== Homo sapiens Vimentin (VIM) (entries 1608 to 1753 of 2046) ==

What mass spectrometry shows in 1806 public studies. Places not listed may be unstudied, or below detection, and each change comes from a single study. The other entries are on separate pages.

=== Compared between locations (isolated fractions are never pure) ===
• fibroblasts vs iPSCs [Homo sapiens]: 10-fold higher (n=3)
• foreskin fibroblasts vs H9 embryonic stem cells [Homo sapiens]: 7.7-fold higher (n=3)
• foreskin fibroblasts vs HS980 embryonic stem cells [Homo sapiens]: 7.8-fold higher (n=3)
• nuclear vs cytoplasmic fraction, mock-infected [Homo sapiens foreskin fibroblasts]: 540-fold higher (n=3)
• tumor cell regions vs cancer-associated fibroblast regions [Homo sapiens]: 4.5-fold lower (n=3)
• HBMEC/ciB vs hCMEC/D3 plasma membrane [Homo sapiens plasma membrane]: 1.8-fold higher (n=3)
• plasma membrane vs crude membrane in hCMEC/D3 cells [Homo sapiens hCMEC/D3 cells]: 1.8-fold lower (n=3)
• immortalized HCMEC/D3 cells vs primary HBMVEC [Homo sapiens]: 1.9-fold lower (n=3)
• nuclear fraction vs cytoplasmic fraction [Homo sapiens HEK293F cells]: 12-fold higher (n=4)
• microsomes vs cell lysate [human HEK293T cells expressing cleavable epitope-tagged REEP5]: 4.1-fold higher (n=3)
• hepatic stellate cells vs hepatocytes [Homo sapiens]: 23-fold higher (n=3)
• HepG2 cells vs PH5CH hepatocytes [Homo sapiens]: 310-fold lower (n=3)
• HLE cells vs PH5CH hepatocytes [Homo sapiens]: 3.1-fold higher (n=3)
• HT-29 cells vs iPSCs [Homo sapiens]: 6.2-fold lower (n=3)
• Huh-7 Lunet hepatoma cells vs HEK293 cells [Homo sapiens]: 22-fold lower (n=4)
• HUVECs vs iPSCs [Homo sapiens]: 77-fold higher (n=3)
• hiPS cells vs HEK293 cells, both carrying inducible KRAB-dCas9 [Homo sapiens]: 7.8-fold lower (n=3)
• 100,000 g pellet vs 10,000 g pellet [extracellular vesicles from conditioned medium of human Jurkat cells]: 2.1-fold lower (n=3)
• KURAMOCHI vs OVSAHO cells [Homo sapiens]: 2.3-fold higher (n=6)
• KURAMOCHI vs NIHOVCAR3 cells [Homo sapiens]: 21-fold higher (n=6)
• KURAMOCHI vs CAOV3 cells [Homo sapiens]: 4.8-fold higher (n=6)
• CD44-negative GLAST-negative oligodendrocyte-like cells vs CD44-positive GLAST-positive astrocyte-like cells [sorted cells of the IDH1-mutant astrocytoma-derived line LGG275 after growth factor withdrawal]: 2.4-fold lower (n=3)
• liver sinusoidal endothelial cells vs hepatocytes [Homo sapiens]: 13-fold higher (n=3)
• low-density vs normal-density neutrophils, both from G-CSF-treated donors [Homo sapiens]: 2.5-fold lower (n=6)
• MCF-7 vs HEK293 cells [Homo sapiens]: 25-fold lower (n=3)
• MDA-MB-231 exosomes vs MCF7 exosomes [Homo sapiens extracellular vesicles]: 27-fold higher (n=4)
• extracellular vesicle fraction vs soluble factor fraction [serum-free conditioned medium of human MRC5 lung fibroblasts]: 4.2-fold lower (n=5)
• hSYN1::dTomato+ neurons vs SOX2::EGFP+ progenitors at day 40 [Homo sapiens]: 2.3-fold lower (n=3)
• hSYN1::dTomato+ neurons vs SOX2::EGFP+ progenitors at day 60 [Homo sapiens]: 2.4-fold lower (n=3)
• hSYN1::dTomato+ neurons vs SOX2::EGFP+ progenitors at day 90 [Homo sapiens]: 3-fold lower (n=3)
• hSYN1::dTomato+ neurons vs SOX2::EGFP+ progenitors at day 120 [Homo sapiens]: 2.1-fold lower (n=3)
• ductal organoids vs exocrine tissue [Homo sapiens]: 4.7-fold lower (n=2)
• islets vs exocrine tissue, non-pregnant [Homo sapiens]: 1.8-fold lower (n=6)
• stroma vs tumor epithelium [Homo sapiens]: 6-fold higher (n=15)
• PC3 vs 22RV1 cells, both vehicle controls in full medium [Homo sapiens]: 28-fold higher (n=2)
• red blood cells vs dermal interstitial fluid [Homo sapiens]: 16-fold lower (n=5)
• RKO cells vs iPSCs [Homo sapiens]: 15-fold lower (n=3)
• SCC-25 cells vs HSC-6 cells [Homo sapiens]: 20-fold higher (n=3)
• skull vs pelvis [Homo sapiens]: 2.2-fold higher (n=15)
• tumor cell compartment vs stroma compartment, primary tumor [Homo sapiens]: 14-fold lower (n=12)
• spinal cord vs cerebral cortex [formalin-fixed paraffin-embedded mid-gestation human fetal brain tissue (14-16 gestational weeks)]: 2.4-fold higher (n=6)
• small extracellular vesicles vs cell lysate [human SW480 colorectal cancer cells]: 370-fold lower (n=3)
• large extracellular vesicles vs cell lysate [human SW480 colorectal cancer cells]: 260-fold lower (n=3)
• small membrane-bound remnants vs cell lysate [human SW480 colorectal cancer cells]: 13-fold lower (n=3)
• small extracellular vesicles vs cell lysate [human SW620 colorectal cancer cells]: 800-fold lower (n=3)
• large extracellular vesicles vs cell lysate [human SW620 colorectal cancer cells]: 210-fold lower (n=3)
• small membrane-bound remnants vs cell lysate [human SW620 colorectal cancer cells]: 30-fold lower (n=3)
• synovial fluid vs blood plasma [Homo sapiens]: 3.8-fold higher (n=9)
• extracellular vesicles vs whole cell lysate [Homo sapiens trophectoderm stem cells]: 17-fold lower (n=6)
• whole adipose tissue vs stromal vascular fraction [Homo sapiens]: 2.3-fold higher (n=7)

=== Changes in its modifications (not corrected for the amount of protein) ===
• K104 ubiquitination (GlyGly-Lys) (P08670): SARS-CoV-2 infection (24 h) vs mock [human A549-ACE2 cells]: 1.8-fold higher (n=4)
• K104 acetylation (P08670): HDAC3 knockout with catalytically inactive HDAC3 vs wild type [human HAP1 cells]: 1.8-fold higher (n=3)
• K104 GlyGly(K) remnant of ubiquitin and ISG15 conjugation (P08670): ISG15 knockdown vs control [lipid droplets isolated from oleic acid-treated, Mycobacterium tuberculosis-infected human THP-1 macrophages]: 6.6-fold lower (n=3)
• K120 acetylation (P08670): HDAC3 knockout with catalytically inactive HDAC3 vs wild type [human HAP1 cells]: 2-fold higher (n=3)
• K120 ubiquitination (diGly remnant on lysine) (P08670): CCNF knockout vs wild type [human SH-SY5Y cells]: 1.5-fold higher (n=4)
• K120 GlyGly(K) remnant of ubiquitin and ISG15 conjugation (P08670): ISG15 knockdown vs control [lipid droplets isolated from oleic acid-treated, Mycobacterium tuberculosis-infected human THP-1 macrophages]: 9.1-fold lower (n=3)
• K139 ubiquitination (diGly remnant on lysine) (P08670): CCNF knockout vs wild type [human SH-SY5Y cells]: 1.9-fold higher (n=4)
• K168 acetylation (P08670): HDAC3 knockout with catalytically inactive HDAC3 vs wild type [human HAP1 cells]: 1.7-fold higher (n=3)
• K168 GlyGly(K) remnant of ubiquitin and ISG15 conjugation (P08670): ISG15 knockdown vs control [lipid droplets isolated from oleic acid-treated, Mycobacterium tuberculosis-infected human THP-1 macrophages]: 2.1-fold lower (n=3)
• K188 acetylation (P08670): HDAC3 knockout with catalytically inactive HDAC3 vs wild type [human HAP1 cells]: 1.8-fold higher (n=3)
• K235 acetylation (P08670): HDAC3 knockout with catalytically inactive HDAC3 vs wild type [human HAP1 cells]: 1.9-fold higher (n=3)
• K235 acetylation (P08670): KANSL2 knockout vs wild type [human JJN3 multiple myeloma cells]: 1.4-fold higher (n=4)
• K282 acetylation (P08670): HDAC3 knockout with catalytically inactive HDAC3 vs wild type [human HAP1 cells]: 3-fold higher (n=3)
• K292 acetylation (P08670): HDAC3 knockout with catalytically inactive HDAC3 vs wild type [human HAP1 cells]: 1.9-fold higher (n=3)
• K294 acetylation (P08670): HDAC3 knockout with catalytically inactive HDAC3 vs wild type [human HAP1 cells]: 1.9-fold higher (n=3)
• K313 GlyGly(K) remnant of ubiquitin and ISG15 conjugation (P08670): ISG15 knockdown vs control [lipid droplets isolated from oleic acid-treated, Mycobacterium tuberculosis-infected human THP-1 macrophages]: 4.1-fold lower (n=3)
• K334 acetylation (P08670): HDAC3 knockout with catalytically inactive HDAC3 vs wild type [human HAP1 cells]: 2.2-fold higher (n=3)
• K334 ubiquitylation (GlyGly on lysine) (P08670): atrial fibrillation vs sinus rhythm [left atrial appendage tissue of patients undergoing cardiac valve surgery]: 1.5-fold higher (n=3)
• K373 ubiquitination (GlyGly-Lys) (P08670): SARS-CoV-2 infection (24 h) vs mock [human A549-ACE2 cells]: 1.8-fold higher (n=4)
• K373 acetylation (P08670): HDAC3 knockout with catalytically inactive HDAC3 vs wild type [human HAP1 cells]: 1.6-fold higher (n=3)
• K402 acetylation (P08670): HDAC3 knockout with catalytically inactive HDAC3 vs wild type [human HAP1 cells]: 2.2-fold higher (n=3)
• K402 ubiquitination (diGly remnant on lysine) (P08670): CCNF knockout vs wild type [human SH-SY5Y cells]: 1.6-fold higher (n=4)
• K439 acetylation (P08670): HDAC3 knockout with catalytically inactive HDAC3 vs wild type [human HAP1 cells]: 1.6-fold higher (n=3)
• K445 acetylation (P08670): HDAC3 knockout with catalytically inactive HDAC3 vs wild type [human HAP1 cells]: 2.3-fold higher (n=3)
• S10 phosphorylation (P08670): MRTX1257 (24 h) vs DMSO [human NCI-H358 lung cancer cells]: 1.6-fold lower (n=4)
• S10 phosphorylation (P08670): vvDD-IL2 vaccinia virus infection vs mock [human PANC-1 pancreatic carcinoma cells]: 1.3-fold higher (n=4)
• S10 phosphorylation (P08670): okadaic acid vs untreated [human retinal pigment epithelial cells]: 3.8-fold higher (n=3)
• S10 phosphorylation (P08670): DYRK1B-SFB overexpression (doxycycline, 36 h) vs DYRK1B control line [human RPE1 epithelial cells]: 1.7-fold higher (n=2)
• S10 phosphorylation (P08670): LB-100 (4 µM, 12 h) vs untreated [human SW-480 colorectal adenocarcinoma cells]: 5.3-fold higher (n=4)
• S10 phosphorylation (P08670): 10 µM ALGERNON (72 h) vs untreated [human U251 glioblastoma cells]: 1.8-fold lower (n=4)
• S144 phosphorylation (P08670): monkeypox virus infection (12 h) vs mock [human foreskin fibroblast HFF-1 cells]: 2-fold higher (n=5)
• S144 phosphorylation (P08670): monkeypox virus infection (24 h) vs mock [human foreskin fibroblast HFF-1 cells]: 3-fold higher (n=5)
• S144 phosphorylation (P08670): vvDD-IL2 vaccinia virus infection vs mock [human PANC-1 pancreatic carcinoma cells]: 1.7-fold higher (n=4)
• S144 phosphorylation (P08670): LB-100 (4 µM, 12 h) vs untreated [human SW-480 colorectal adenocarcinoma cells]: 2.5-fold higher (n=4)
• S2 phosphorylation (P08670): CT45 siRNA vs control siRNA, untreated [human 59M ovarian cancer cells]: 2-fold higher (n=4)
• S2 phosphorylation (P08670): vvDD-IL2 vaccinia virus infection vs mock [human PANC-1 pancreatic carcinoma cells]: 1.9-fold higher (n=4)
• S2 and/or S5 phosphorylation (P08670): overnight delay vs direct processing, both snap-frozen [mononuclear cells from acute myeloid leukemia patient blood, snap-frozen]: quantified only in overnight, snap-frozen (n=2)
• S205 phosphorylation (P08670): okadaic acid vs untreated [human retinal pigment epithelial cells]: 1.7-fold higher (n=3)
• S205 phosphorylation (P08670): 2 µM rosiglitazone vs solvent control [differentiated human SGBS adipocytes at day 12]: 8.9-fold higher (n=4)
• S205 phosphorylation (P08670): SCF (30 min) vs untreated [human skin-derived mast cells cultured from skin]: 1.5-fold higher (n=3)
• S205 phosphorylation (P08670): SCF (30 min) vs untreated [human skin-derived mast cells cultured from foreskin tissue]: 1.5-fold higher (n=3)
• S205 phosphorylation (P08670): LB-100 (4 µM, 12 h) vs untreated [human SW-480 colorectal adenocarcinoma cells]: 1.6-fold higher (n=4)
• S205 phosphorylation (P08670): 10 µM ALGERNON (72 h) vs untreated [human U251 glioblastoma cells]: 1.7-fold lower (n=4)
• S214 phosphorylation (P08670): differentiated adipocytes (solvent) vs preadipocytes [differentiated human SGBS adipocytes at day 12 vs human SGBS preadipocytes]: 5.3-fold lower (n=4)
• S214 phosphorylation (P08670): 4 days vs 0 min of differentiation [human pluripotent stem cells differentiating into cerebral organoids]: 7.3-fold higher (n=4)
• S214 phosphorylation (P08670): 8 days vs 0 min of differentiation [human pluripotent stem cells differentiating into cerebral organoids]: 15-fold higher (n=4)
• S22 phosphorylation (P08670): 10% serum (10 min) vs untreated [human cardiac myocytes (HCM) in culture]: 5.9-fold lower (n=4)
• S22 phosphorylation (P08670): monkeypox virus infection (12 h) vs mock [human foreskin fibroblast HFF-1 cells]: 2.6-fold lower (n=5)
• S22 phosphorylation (P08670): overnight delay vs direct processing, both snap-frozen [mononuclear cells from acute myeloid leukemia patient blood, snap-frozen]: 17-fold higher (n=2)
• S22 phosphorylation (P08670): 10% serum (10 min) vs untreated [human MIA PaCa-2 cells]: 23-fold lower (n=4)
• S22 phosphorylation (P08670): 10% serum (10 min) vs untreated [human ML-1 cells]: 55-fold lower (n=4)
• S22 phosphorylation (P08670): okadaic acid vs untreated [human retinal pigment epithelial cells]: 3.7-fold higher (n=3)
• S22 phosphorylation (P08670): 10 µM ALGERNON (72 h) vs untreated [human U251 glioblastoma cells]: 2.3-fold lower (n=4)
• S226 phosphorylation (P08670): MRTX1257 (24 h) vs DMSO [human MIA PaCa-2 pancreatic cancer cells]: 3.4-fold higher (n=4)
• S226 phosphorylation (P08670): kinase-dead DYRK1A(K188R)-SFB vs wild-type DYRK1A-SFB overexpression [human RPE-1 retinal pigment epithelial cells]: 1.4-fold lower (n=4)
• S25 phosphorylation (P08670): ARS-1620 (24 h) vs DMSO [human MIA PaCa-2 pancreatic cancer cells grown in 3D ultra-low adherence culture]: 6-fold higher (n=3)
• S25 phosphorylation (P08670): vvDD-IL2 vaccinia virus infection vs mock [human PANC-1 pancreatic carcinoma cells]: 1.3-fold higher (n=4)
• S25 phosphorylation (P08670): DYRK1B-SFB overexpression (doxycycline, 36 h) vs DYRK1B control line [human RPE1 epithelial cells]: 1.6-fold higher (n=2)
• S25 phosphorylation (P08670): differentiated adipocytes (solvent) vs preadipocytes [differentiated human SGBS adipocytes at day 12 vs human SGBS preadipocytes]: quantified only in preadipocytes (n=4)
• S25 phosphorylation (P08670): SCF (8 min) vs untreated [human skin-derived mast cells cultured from skin]: quantified only in SCF 8 min (n=3)
• S26 phosphorylation (P08670): CT45 siRNA vs control siRNA, untreated [human 59M ovarian cancer cells]: 1.6-fold higher (n=4)
• S26 phosphorylation (P08670): 10% serum (10 min) vs untreated [human cardiac myocytes (HCM) in culture]: 120-fold lower (n=4)
• S26 phosphorylation (P08670): prostaglandin E2 vs untreated [human primary CD8+ T cells]: 3.6-fold higher (n=5)
• S26 phosphorylation (P08670): monkeypox virus infection (12 h) vs mock [human foreskin fibroblast HFF-1 cells]: 2.6-fold lower (n=5)
• S26 phosphorylation (P08670): monkeypox virus infection (24 h) vs mock [human foreskin fibroblast HFF-1 cells]: 1.5-fold lower (n=5)
• S26 phosphorylation (P08670): overnight delay vs direct processing, both snap-frozen [mononuclear cells from acute myeloid leukemia patient blood, snap-frozen]: quantified only in overnight, snap-frozen (n=2)
• S26 phosphorylation (P08670): 10% serum (10 min) vs untreated [human MIA PaCa-2 cells]: 79-fold lower (n=4)
• S26 phosphorylation (P08670): 10% serum (10 min) vs untreated [human ML-1 cells]: 31-fold lower (n=4)
• S27 phosphorylation (P08670): vvDD-IL2 vaccinia virus infection vs mock [human PANC-1 pancreatic carcinoma cells]: 1.9-fold higher (n=4)
• S27 phosphorylation (P08670): DYRK1B-SFB overexpression (doxycycline, 36 h) vs DYRK1B control line [human RPE1 epithelial cells]: 1.7-fold lower (n=2)
• S278 phosphorylation (P08670): okadaic acid vs untreated [human retinal pigment epithelial cells]: 4.2-fold higher (n=3)
• S29 phosphorylation (P08670): 10% serum (10 min) vs untreated [human cardiac myocytes (HCM) in culture]: 1.8-fold higher (n=4)
• S29 phosphorylation (P08670): overnight delay vs direct processing, both snap-frozen [mononuclear cells from acute myeloid leukemia patient blood, snap-frozen]: quantified only in overnight, snap-frozen (n=2)
• S29 phosphorylation (P08670): cisplatin for 24 h vs untreated, V5 control cells [human OVCAR5 ovarian cancer cells]: 1.7-fold lower (n=4)
• S29 phosphorylation (P08670): cisplatin for 24 h vs untreated, V5-CT45 cells [human OVCAR5 ovarian cancer cells]: 2.8-fold lower (n=4)
• S29 phosphorylation (P08670): okadaic acid vs untreated [human retinal pigment epithelial cells]: 3.7-fold higher (n=3)
• S29 phosphorylation (P08670): DYRK1B-SFB overexpression (doxycycline, 36 h) vs DYRK1B control line [human RPE1 epithelial cells]: 3-fold higher (n=2)
• S29 phosphorylation (P08670): kinase-dead DYRK1A(K188R)-SFB vs wild-type DYRK1A-SFB overexpression [human RPE-1 retinal pigment epithelial cells]: 1.5-fold higher (n=4)
• S29 phosphorylation (P08670): differentiated adipocytes (solvent) vs preadipocytes [differentiated human SGBS adipocytes at day 12 vs human SGBS preadipocytes]: 4.3-fold lower (n=4)
• S29 phosphorylation (P08670): hypoxia and glucose deprivation vs normoxia and glucose-replete [human T24 bladder cancer cells]: 2.5-fold higher (n=3)
• S299 phosphorylation (P08670): monkeypox virus infection (12 h) vs mock [human foreskin fibroblast HFF-1 cells]: 2.8-fold higher (n=5)
• S299 phosphorylation (P08670): monkeypox virus infection (24 h) vs mock [human foreskin fibroblast HFF-1 cells]: 11-fold higher (n=5)
• S299 phosphorylation (P08670): vvDD-IL2 vaccinia virus infection vs mock [human PANC-1 pancreatic carcinoma cells]: 2.8-fold higher (n=4)
• S299 phosphorylation (P08670): okadaic acid vs untreated [human retinal pigment epithelial cells]: 1.5-fold higher (n=3)
• S299 phosphorylation (P08670): differentiated adipocytes (solvent) vs preadipocytes [differentiated human SGBS adipocytes at day 12 vs human SGBS preadipocytes]: quantified only in preadipocytes (n=4)
• S316 phosphorylation (P08670): vvDD-IL2 vaccinia virus infection vs mock [human PANC-1 pancreatic carcinoma cells]: 2.2-fold higher (n=4)
• S325 phosphorylation (P08670): activation for 18 h vs unstimulated [human Jurkat T cells]: 1.7-fold higher (n=3)
• S325 phosphorylation (P08670): MRTX1257 (24 h) vs DMSO [human MIA PaCa-2 pancreatic cancer cells]: 1.9-fold higher (n=4)
• S325 phosphorylation (P08670): USP7 inhibitor (2 h) vs untreated [human retinal pigment epithelial cells]: 1.4-fold lower (n=3)
• S325 phosphorylation (P08670): USP7 inhibitor (4 h) vs untreated [human retinal pigment epithelial cells]: 1.5-fold lower (n=2)
• S325 phosphorylation (P08670): 2 µM rosiglitazone vs solvent control [differentiated human SGBS adipocytes at day 12]: 2-fold lower (n=4)
• S325 phosphorylation (P08670): differentiated adipocytes (solvent) vs preadipocytes [differentiated human SGBS adipocytes at day 12 vs human SGBS preadipocytes]: 2-fold higher (n=4)
• S325 phosphorylation (P08670): LB-100 (4 µM, 12 h) vs untreated [human SW-480 colorectal adenocarcinoma cells]: 1.6-fold higher (n=4)
• S339 phosphorylation (P08670): CT45 siRNA vs control siRNA, carboplatin [human 59M ovarian cancer cells]: 2.2-fold lower (n=4)
• S339 phosphorylation (P08670): cisplatin for 24 h vs untreated, V5-CT45 cells [human OVCAR5 ovarian cancer cells]: 1.9-fold lower (n=4)
• S339 phosphorylation (P08670): USP7 inhibitor (2 h) vs untreated [human retinal pigment epithelial cells]: 1.5-fold lower (n=3)